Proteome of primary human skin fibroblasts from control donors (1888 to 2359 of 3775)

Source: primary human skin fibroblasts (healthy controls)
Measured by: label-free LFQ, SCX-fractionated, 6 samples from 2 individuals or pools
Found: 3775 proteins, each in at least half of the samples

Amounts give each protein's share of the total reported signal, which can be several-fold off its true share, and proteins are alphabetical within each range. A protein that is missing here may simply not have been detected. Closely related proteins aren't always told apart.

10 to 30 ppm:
ABCF3 ATP-binding cassette sub-family F member 3
ABRAXAS2 BRISC complex subunit Abraxas 2
ACADSB Short/branched chain specific acyl-CoA dehydrogenase, mitochondrial
ACSL1 Long-chain-fatty-acid--CoA ligase 1
ACSL3 Fatty acid CoA ligase Acsl3
ADNP Activity-dependent neuroprotector homeobox protein
ADPRS ADP-ribosylhydrolase ARH3
AIDA Axin interactor, dorsalization-associated protein
AKAP13 A-kinase anchor protein 13
AKT1S1 Proline-rich AKT1 substrate 1
ANKLE2 Ankyrin repeat and LEM domain-containing protein 2
ANKRD13A Ankyrin repeat domain-containing protein 13A
ANO10 Anoctamin-10
AP1B1 AP-1 complex subunit beta-1
AP1G1 AP-1 complex subunit gamma-1
AP3M1 AP-3 complex subunit mu-1
AP3S1 AP-3 complex subunit sigma-1
APMAP Adipocyte plasma membrane-associated protein
APOBEC3C DNA dC->dU-editing enzyme APOBEC-3C
APP Amyloid-beta precursor protein
APPL1 DCC-interacting protein 13-alpha
ARF4 ADP-ribosylation factor 4
ARF6 ADP-ribosylation factor 6
ARHGAP12 Rho GTPase-activating protein 12
ARHGAP24 Rho GTPase-activating protein 24
ARHGAP29 Rho GTPase-activating protein 29
ARHGAP35 Rho GTPase-activating protein 35
ARHGEF1 Rho guanine nucleotide exchange factor 1
ARHGEF10 Rho guanine nucleotide exchange factor 10
ARHGEF12 Rho guanine nucleotide exchange factor 12
ARHGEF17 Rho guanine nucleotide exchange factor 17
ARHGEF2 Rho guanine nucleotide exchange factor 2
ARIH1 E3 ubiquitin-protein ligase ARIH1
ARL8A ADP-ribosylation factor-like protein 8A
ARSB Arylsulfatase B
ASAP1 Arf-GAP with SH3 domain, ANK repeat and PH domain-containing protein 1
ASCC3 Activating signal cointegrator 1 complex subunit 3
ATAD1 Outer mitochondrial transmembrane helix translocase
ATL1 Atlastin-1
ATP5MK ATP synthase F(0) complex subunit k, mitochondrial
ATP6V1C1 V-type proton ATPase subunit C 1
ATP6V1F V-type proton ATPase subunit F
B3GLCT Beta-1,3-glucosyltransferase
BAG5 BAG family molecular chaperone regulator 5
BAIAP2 BAR/IMD domain-containing adapter protein 2
BCAP31 B-cell receptor-associated protein 31
BCAR1 Breast cancer anti-estrogen resistance protein 1
BCL10 B-cell lymphoma/leukemia 10
BCL2L13 Bcl-2-like protein 13
BDH2 Dehydrogenase/reductase SDR family member 6
BICC1 Protein bicaudal C homolog 1
BRD4 Bromodomain-containing protein 4
BRK1 Protein BRICK1
BST1 ADP-ribosyl cyclase/cyclic ADP-ribose hydrolase 2
BZW2 eIF5-mimic protein 1
C11orf54 Ester hydrolase C11orf54
C11orf98 Uncharacterized protein C11orf98
C12orf57 Protein C10
C1orf198 Uncharacterized protein C1orf198
CAB39 Calcium-binding protein 39
CACNA2D1 Voltage-dependent calcium channel subunit alpha-2/delta-1
CALCOCO2 Calcium-binding and coiled-coil domain-containing protein 2
CARM1 Histone-arginine methyltransferase CARM1
CAVIN2 Caveolae-associated protein 2
CC2D1A Coiled-coil and C2 domain-containing protein 1A
CCDC124 Coiled-coil domain-containing protein 124
CCS Copper chaperone for superoxide dismutase
CD47 Leukocyte surface antigen CD47
CD9 CD9 antigen
CDC42EP2 Cdc42 effector protein 2
CDC42EP4 Cdc42 effector protein 4
CDH11 Cadherin-11
CDH2 Cadherin-2
CDK11B/CDK11A Cyclin-dependent kinase 11B
CDKN2AIP CDKN2A-interacting protein
CEBPB CCAAT/enhancer-binding protein beta
CELF2 CUGBP Elav-like family member 2
CENPF Centromere protein F
CHCHD4 Mitochondrial intermembrane space import and assembly protein 40
CKS2 Cyclin-dependent kinases regulatory subunit 2
CLMP CXADR-like membrane protein
CNOT1 CCR4-NOT transcription complex subunit 1
CNPY3 Protein canopy homolog 3
CNPY4 Protein canopy homolog 4
CNRIP1 CB1 cannabinoid receptor-interacting protein 1
COL5A2 Collagen alpha-2(V) chain
COMMD9 COMM domain-containing protein 9
COPS5 COP9 signalosome complex subunit 5
COPS8 COP9 signalosome complex subunit 8
COX6C Cytochrome c oxidase subunit 6C
CPNE1 Copine-1
CPSF3 Cleavage and polyadenylation specificity factor subunit 3
CRELD2 Protein disulfide isomerase CRELD2
CRIM1 Cysteine-rich motor neuron 1 protein
CSK Tyrosine-protein kinase CSK
CSNK2A1/CSNK2A3 Casein kinase II subunit alpha
CSNK2A2 Casein kinase II subunit alpha'
CSRP2 Cysteine and glycine-rich protein 2
CSTF2 Cleavage stimulation factor subunit 2
CTBP1 C-terminal-binding protein 1
CTHRC1 Collagen triple helix repeat-containing protein 1
CTNNBL1 Beta-catenin-like protein 1
CTSZ Cathepsin Z
CWC27 Spliceosome-associated protein CWC27 homolog
CYB5R1 NADH-cytochrome b5 reductase 1
DCK Deoxycytidine kinase
DCLK1 Serine/threonine-protein kinase DCLK1
DDRGK1 DDRGK domain-containing protein 1
DDX39A ATP-dependent RNA helicase DDX39A
DERA Deoxyribose-phosphate aldolase
DFFA DNA fragmentation factor subunit alpha
DHFR Dihydrofolate reductase
DHRS7 Dehydrogenase/reductase SDR family member 7
DHX38 Pre-mRNA-splicing factor ATP-dependent RNA helicase PRP16
DIDO1 Death-inducer obliterator 1
DIS3 Exosome complex exonuclease RRP44
DLGAP5 Disks large-associated protein 5
DNAJA3 DnaJ homolog subfamily A member 3, mitochondrial
DNAJB6 DnaJ homolog subfamily B member 6
DNAJC13 DnaJ homolog subfamily C member 13
DNPEP Aspartyl aminopeptidase
DNTTIP2 Deoxynucleotidyltransferase terminal-interacting protein 2
DPF2 Zinc finger protein ubi-d4
DR1 Protein Dr1
DYNLL2 Dynein light chain 2, cytoplasmic
ECHDC1 Ethylmalonyl-CoA decarboxylase
ECI1 Enoyl-CoA delta isomerase 1, mitochondrial
EDC4 Enhancer of mRNA-decapping protein 4
EFL1 Elongation factor-like GTPase 1
EHBP1L1 EH domain-binding protein 1-like protein 1
EHD3 EH domain-containing protein 3
EIF2D Eukaryotic translation initiation factor 2D
EIF4E2 Eukaryotic translation initiation factor 4E type 2
EIF4EBP1 Eukaryotic translation initiation factor 4E-binding protein 1
EMILIN2 EMILIN-2
ENPP2 Autotaxin
EPN2 Epsin-2
EXOC4 Exocyst complex component 4
EXOC6B Exocyst complex component 6B
EXOSC10 Exosome complex component 10
EXOSC7 Exosome complex component RRP42
FAM136A Protein FAM136A
FAM3C Protein FAM3C
FAM50A Protein FAM50A
FEZ2 Fasciculation and elongation protein zeta-2
FHL3 Four and a half LIM domains protein 3
FKBP14 Peptidyl-prolyl cis-trans isomerase FKBP14
FLYWCH2 FLYWCH family member 2
FNBP1 Formin-binding protein 1
FTL Ferritin light chain
FTO Alpha-ketoglutarate-dependent dioxygenase FTO
FYCO1 FYVE and coiled-coil domain-containing protein 1
GAMT Guanidinoacetate N-methyltransferase
GATAD2A Transcriptional repressor p66-alpha
GCC2 GRIP and coiled-coil domain-containing protein 2
GCSH Glycine cleavage system H protein, mitochondrial
GEMIN5 Gem-associated protein 5
GGH Gamma-glutamyl hydrolase
GIT2 ARF GTPase-activating protein GIT2
GLB1 Beta-galactosidase
GMPR2 GMP reductase 2
GNA11 Guanine nucleotide-binding protein subunit alpha-11
GNL2 Nucleolar GTP-binding protein 2
GOLIM4 Golgi integral membrane protein 4
GOPC Golgi-associated PDZ and coiled-coil motif-containing protein
GOSR2 Golgi SNAP receptor complex member 2
GPX4 Phospholipid hydroperoxide glutathione peroxidase GPX4
GPX7 Glutathione peroxidase 7
GRN Progranulin
GSK3B Glycogen synthase kinase-3 beta
GSS Glutathione synthetase
GSTM3 Glutathione S-transferase Mu 3
GYS1 Glycogen [starch] synthase, muscle
H1-1 Histone H1.1
HDDC2 5'-deoxynucleotidase HDDC2
HEXIM1 Protein HEXIM1
HMBS Porphobilinogen deaminase
HMGCL Hydroxymethylglutaryl-CoA lyase, mitochondrial
HSPA13 Heat shock 70 kDa protein 13
HTATSF1 17S U2 SnRNP complex component HTATSF1
IDE Insulin-degrading enzyme
IDH3B Isocitrate dehydrogenase [NAD] subunit beta, mitochondrial
IDI1 Isopentenyl-diphosphate Delta-isomerase 1
IFIT5 Interferon-induced protein with tetratricopeptide repeats 5
IGF2BP1 Insulin-like growth factor 2 mRNA-binding protein 1
IGFBP3 Insulin-like growth factor-binding protein 3
ILKAP Integrin-linked kinase-associated serine/threonine phosphatase 2C
IMPDH1 Inosine-5'-monophosphate dehydrogenase 1
ISCU Iron-sulfur cluster assembly enzyme ISCU
ITGA1 Integrin alpha-1
ITPR3 Inositol 1,4,5-trisphosphate-gated calcium channel ITPR3
ITSN1 Intersectin-1
IVL Involucrin
JUN Transcription factor Jun
JUND Transcription factor JunD
KGD4 Alpha-ketoglutarate dehydrogenase component 4
KIAA1217 Sickle tail protein homolog
KIF1B Kinesin-like protein KIF1B
KPNA6/KPNA5 Importin subunit alpha-7
KRR1 KRR1 small subunit processome component homolog
LAMB2 Laminin subunit beta-2
LARP4B La-related protein 4B
LBH Protein LBH
LEMD3 Inner nuclear membrane protein Man1
LIG1 DNA ligase 1
LIMS1
LLPH Protein LLP homolog
LMAN2 Vesicular integral-membrane protein VIP36
LMF2 Lipase maturation factor 2
LRRC40 Leucine-rich repeat-containing protein 40
LSM3 U6 snRNA-associated Sm-like protein LSm3
LTBP2 Latent-transforming growth factor beta-binding protein 2
LTV1 Protein LTV1 homolog
LUM Lumican
MAD1L1 Mitotic spindle assembly checkpoint protein MAD1
MAN2B1 Lysosomal alpha-mannosidase
MAP2K4 Dual specificity mitogen-activated protein kinase kinase 4
MAPKAPK2 MAP kinase-activated protein kinase 2
MCRIP1 Mapk-regulated corepressor-interacting protein 1
MDC1 Mediator of DNA damage checkpoint protein 1
MDK Midkine
MED12 Mediator of RNA polymerase II transcription subunit 12
MEMO1 Protein MEMO1
Mgu Uroporphyrinogen-III synthase
MLEC Malectin
MMUT Methylmalonyl-CoA mutase, mitochondrial
MOB1A/MOB1B MOB kinase activator 1A
MPHOSPH10 U3 small nucleolar ribonucleoprotein protein MPP10
MPI Mannose-6-phosphate isomerase
MRPL13 Large ribosomal subunit protein uL13m
MRPL15 Large ribosomal subunit protein uL15m
MRPL16 Large ribosomal subunit protein uL16m
MRPL33 Large ribosomal subunit protein bL33m
MRPL50 Large ribosomal subunit protein mL50
MRPL9 Large ribosomal subunit protein bL9m
MRPS10 Small ribosomal subunit protein uS10m
MRPS14 Small ribosomal subunit protein uS14m
MRPS22 Small ribosomal subunit protein mS22
MRRF Ribosome-recycling factor, mitochondrial
MSH6 DNA mismatch repair protein Msh6
MSRB2 Methionine-R-sulfoxide reductase B2, mitochondrial
MTA1 Metastasis-associated protein MTA1
MYLK Myosin light chain kinase, smooth muscle
NCAPG Condensin complex subunit 3
NCK1 SH2/SH3 adapter protein NCK1
NCOA5 Nuclear receptor coactivator 5
NDUFA10 NADH dehydrogenase [ubiquinone] 1 alpha subcomplex subunit 10, mitochondrial
NDUFB10 NADH dehydrogenase [ubiquinone] 1 beta subcomplex subunit 10
NDUFB9 NADH dehydrogenase [ubiquinone] 1 beta subcomplex subunit 9
NEMF Ribosome quality control complex subunit NEMF
NFS1 Cysteine desulfurase
NFU1 NFU1 iron-sulfur cluster scaffold homolog, mitochondrial
NGDN Neuroguidin
NHLRC2 NHL repeat-containing protein 2
NHP2 H/ACA ribonucleoprotein complex subunit 2
NIBAN1 Protein Niban 1
NLN Neurolysin, mitochondrial
NOSIP Nitric oxide synthase-interacting protein
NRBF2 Nuclear receptor-binding factor 2
NSDHL Sterol-4-alpha-carboxylate 3-dehydrogenase, decarboxylating
NTM Neurotrimin
NTMT1 N-terminal Xaa-Pro-Lys N-methyltransferase 1
NUBP1 Cytosolic Fe-S cluster assembly factor NUBP1
NUDCD2 NudC domain-containing protein 2
NUDCD3 NudC domain-containing protein 3
NUDT1 Oxidized purine nucleoside triphosphate hydrolase
NUP54 Nucleoporin p54
NXN Nucleoredoxin
OGFR Opioid growth factor receptor
OSBPL11 Oxysterol-binding protein-related protein 11
OVCA2 Esterase OVCA2
PAF1 RNA polymerase II-associated factor 1 homolog
PAM16 Mitochondrial import inner membrane translocase subunit TIM16
PAWR PRKC apoptosis WT1 regulator protein
PBDC1 Protein PBDC1
PBX1 Pre-B-cell leukemia transcription factor 1
PELO Protein pelota homolog
PEPD Xaa-Pro dipeptidase
PES1 Pescadillo homolog
PEX14 Peroxisomal membrane protein PEX14
PGP Glycerol-3-phosphate phosphatase
PHF6 PHD finger protein 6
PIN1 Peptidyl-prolyl cis-trans isomerase NIMA-interacting 1
PKIG cAMP-dependent protein kinase inhibitor gamma
PLAA Phospholipase A-2-activating protein
PLAUR Urokinase plasminogen activator surface receptor
PLBD2 Putative phospholipase B-like 2
PLCD1 1-phosphatidylinositol 4,5-bisphosphate phosphodiesterase delta-1
PLPBP Pyridoxal phosphate homeostasis protein
PLRG1 Pleiotropic regulator 1
PMPCA Mitochondrial-processing peptidase subunit alpha
PMPCB Mitochondrial-processing peptidase subunit beta
PMVK Phosphomevalonate kinase
PNPT1 Polyribonucleotide nucleotidyltransferase 1, mitochondrial
POLR2A DNA-directed RNA polymerase II subunit RPB1
POLR2B DNA-directed RNA polymerase II subunit RPB2
POLR2E DNA-directed RNA polymerases I, II, and III subunit RPABC1
POLR2L DNA-directed RNA polymerases I, II, and III subunit RPABC5
POSTN Periostin
PPFIA1 Liprin-alpha-1
PPID Peptidyl-prolyl cis-trans isomerase D
PPIE Peptidyl-prolyl cis-trans isomerase E
PPIH Peptidyl-prolyl cis-trans isomerase H
PPIL3 Peptidyl-prolyl cis-trans isomerase-like 3
PPP1R12C Protein phosphatase 1 regulatory subunit 12C
PPP1R21 Protein phosphatase 1 regulatory subunit 21
PPP1R8 Nuclear inhibitor of protein phosphatase 1
PPP3R1 Calcineurin subunit B type 1
PPP4R1 Serine/threonine-protein phosphatase 4 regulatory subunit 1
PPP4R2 Serine/threonine-protein phosphatase 4 regulatory subunit 2
PRKACA/PRKACB cAMP-dependent protein kinase catalytic subunit alpha
PRKAR2A cAMP-dependent protein kinase type II-alpha regulatory subunit
PRPF3 U4/U6 small nuclear ribonucleoprotein Prp3
PRPSAP2 Phosphoribosyl pyrophosphate synthase-associated protein 2
PSMB4 Proteasome subunit beta type-4
PSMB5 Proteasome subunit beta type-5
PSME3IP1 PSME3-interacting protein
PTCD3 Small ribosomal subunit protein mS39
PTGS1 Prostaglandin G/H synthase 1
PTK2 Focal adhesion kinase 1
PTRH2 Peptidyl-tRNA hydrolase 2, mitochondrial
PUM1 Pumilio homolog 1
PUM3 Pumilio homolog 3
PYGL Glycogen phosphorylase, liver form
RAB13 Ras-related protein Rab-13
RAB21 Ras-related protein Rab-21
RAB23 Ras-related protein Rab-23
RAB5A Ras-related protein Rab-5A
RAB6A/RAB6B Ras-related protein Rab-6A
RABEP1 Rab GTPase-binding effector protein 1
RABEP2 Rab GTPase-binding effector protein 2
RABGAP1 Rab GTPase-activating protein 1
RABGEF1 Rab5 GDP/GTP exchange factor
RAD23A UV excision repair protein RAD23 homolog A
RALB Ras-related protein Ral-B
RAP1A Ras-related protein Rap-1A
RBBP9 Serine hydrolase RBBP9
RBM10 RNA-binding protein 10
RBM17 Splicing factor 45
RBM42 RNA-binding protein 42
RBMS2 RNA-binding motif, single-stranded-interacting protein 2
RBPMS RNA-binding protein with multiple splicing
RCC2 Protein RCC2
RDH11 Retinol dehydrogenase 11
RHOT2 Mitochondrial Rho GTPase 2
RIC8A Chaperone Ric-8A
RIDA 2-iminobutanoate/2-iminopropanoate deaminase
RND3 Rho-related GTP-binding protein RhoE
RNF114 E3 ubiquitin-protein ligase RNF114
RNF2 E3 ubiquitin-protein ligase RING2
RNF213 E3 ubiquitin-protein ligase RNF213
RNF214 RING finger protein 214
RPA1 Replication protein A 70 kDa DNA-binding subunit
RPAP3 RNA polymerase II-associated protein 3
RPL7L1 Ribosomal protein uL30-like
RPRD1A Regulation of nuclear pre-mRNA domain-containing protein 1A
RPS4Y1 Small ribosomal subunit protein eS4, Y isoform 1
RRP1 Ribosomal RNA processing protein 1 homolog A
RRP1B Ribosomal RNA processing protein 1 homolog B
RRS1 Ribosome biogenesis regulatory protein homolog
RSF1 Remodeling and spacing factor 1
RTF1 RNA polymerase-associated protein RTF1 homolog
RWDD1 RWD domain-containing protein 1
SAMD9 Sterile alpha motif domain-containing protein 9
SART1 U4/U6.U5 tri-snRNP-associated protein 1
SART3 Spliceosome associated factor 3, U4/U6 recycling protein
SCAMP3 Secretory carrier-associated membrane protein 3
SCARB2 Lysosome membrane protein 2
SCO1 Protein SCO1 homolog, mitochondrial
SCPEP1 Retinoid-inducible serine carboxypeptidase
SDC2 Syndecan-2
SEC24A Protein transport protein Sec24A
SEPHS1 Selenide, water dikinase 1
SEPTIN6 Septin-6
SGTB Small glutamine-rich tetratricopeptide repeat-containing protein beta
SHC1 SHC-transforming protein 1
SKIC3 Superkiller complex protein 3
SLC25A1 Tricarboxylate transport protein, mitochondrial
SLIT2 Slit homolog 2 protein
SMARCA2 SWI/SNF-related matrix-associated actin-dependent regulator of chromatin subfamily A member 2
SMARCA4 SWI/SNF-related matrix-associated actin-dependent regulator of chromatin subfamily A member 4
SMCHD1 Structural maintenance of chromosomes flexible hinge domain-containing protein 1
SNAP23 Synaptosomal-associated protein 23
SNRNP27 U4/U6.U5 small nuclear ribonucleoprotein 27 kDa protein
SNRNP40 U5 small nuclear ribonucleoprotein 40 kDa protein
SNX18 Sorting nexin-18
SPC24 Kinetochore protein Spc24
SPC25 Kinetochore protein Spc25
SRA1 Steroid receptor RNA activator 1
SRGAP2/SRGAP2B/SRGAP2C SLIT-ROBO Rho GTPase-activating protein 2
SRPK1 SRSF protein kinase 1
SRPK2 SRSF protein kinase 2
SRSF4 Serine/arginine-rich splicing factor 4
SS18 Protein SSXT
SSR3 Translocon-associated protein subunit gamma
STAT2 Signal transducer and activator of transcription 2
STAT6 Signal transducer and activator of transcription 6
STING1 Stimulator of interferon genes protein
STK3 Serine/threonine-protein kinase 3
STRN3 Striatin-3
STT3B Dolichyl-diphosphooligosaccharide--protein glycosyltransferase subunit STT3B
SUGP1 SURP and G-patch domain-containing protein 1
SUGP2 SURP and G-patch domain-containing protein 2
SUN2 SUN domain-containing protein 2
SYNJ2 Synaptojanin-2
SZRD1 SUZ RNA-binding domain-containing
TACC1 Transforming acidic coiled-coil-containing protein 1
TBC1D13 TBC1 domain family member 13
TBC1D15 TBC1 domain family member 15
TBCC Tubulin-specific chaperone C
TBL1XR1 F-box-like/WD repeat-containing protein TBL1XR1
TECR Very-long-chain enoyl-CoA reductase
TGFBR3 Transforming growth factor beta receptor type 3
THOC7 THO complex subunit 7
TIMM13 Mitochondrial import inner membrane translocase subunit Tim13
TIMM50 Mitochondrial import inner membrane translocase subunit TIM50
TJP2 Tight junction protein 2
TKFC Triokinase/FMN cyclase
TMEM214 Transmembrane protein 214
TMOD2 Tropomodulin-2
TMX1 Thioredoxin-related transmembrane protein 1
TMX2 Thioredoxin-related transmembrane protein 2
TMX3 Protein disulfide-isomerase TMX3
TOMM40 Mitochondrial import receptor subunit TOM40 homolog
TOP2B DNA topoisomerase 2-beta
TOR1B Torsin-1B
TPM1
TPX2 Targeting protein for Xklp2
TRMT10C tRNA methyltransferase 10 homolog C
TSFM Elongation factor Ts, mitochondrial
TSNAX Translin-associated protein X
TSPYL1 Testis-specific Y-encoded-like protein 1
TUBG2/TUBG1 Tubulin gamma-2 chain
UBA3 NEDD8-activating enzyme E1 catalytic subunit
UBA5 Ubiquitin-like modifier-activating enzyme 5
UBE2G1 Ubiquitin-conjugating enzyme E2 G1
UBE2L6 Ubiquitin/ISG15-conjugating enzyme E2 L6
UBFD1 Ubiquitin domain-containing protein UBFD1
UBLCP1 Ubiquitin-like domain-containing CTD phosphatase 1
UBP1 Upstream-binding protein 1
UBXN4 UBX domain-containing protein 4
UFL1 E3 UFM1-protein ligase 1
UNC45A Protein unc-45 homolog A
UQCRH Cytochrome b-c1 complex subunit 6, mitochondrial
UROD Uroporphyrinogen decarboxylase
USP47 Ubiquitin carboxyl-terminal hydrolase 47
USP8 Ubiquitin carboxyl-terminal hydrolase 8
USP9X Ubiquitin carboxyl-terminal hydrolase 9X
UTP14A U3 small nucleolar RNA-associated protein 14 homolog A
VAMP5 Vesicle-associated membrane protein 5
VCPIP1 Deubiquitinating protein VCPIP1
VEGFA Vascular endothelial growth factor A, long form
WASHC3 WASH complex subunit 3
WBP11 WW domain-binding protein 11
WDFY1 WD repeat and FYVE domain-containing protein 1
WDHD1 WD repeat and HMG-box DNA-binding protein 1
WDR12 Ribosome biogenesis protein WDR12
WDR5 WD repeat-containing protein 5
WIPF1 WAS/WASL-interacting protein family member 1
WNK1 Serine/threonine-protein kinase WNK1
WTAP Pre-mRNA-splicing regulator WTAP
XPC DNA repair protein complementing XP-C cells
XRN1 5'-3' exoribonuclease 1
YME1L1 ATP-dependent zinc metalloprotease YME1L1
ZC3H11A Zinc finger CCCH domain-containing protein 11A
ZC3H18 Zinc finger CCCH domain-containing protein 18
ZC3H4 Zinc finger CCCH domain-containing protein 4
ZC3H7A Zinc finger CCCH domain-containing protein 7A
ZFP91 E3 ubiquitin-protein ligase ZFP91
ZMPSTE24 CAAX prenyl protease 1 homolog
ZNF622 Cytoplasmic 60S subunit biogenesis factor ZNF622
ZRANB2 Zinc finger Ran-binding domain-containing protein 2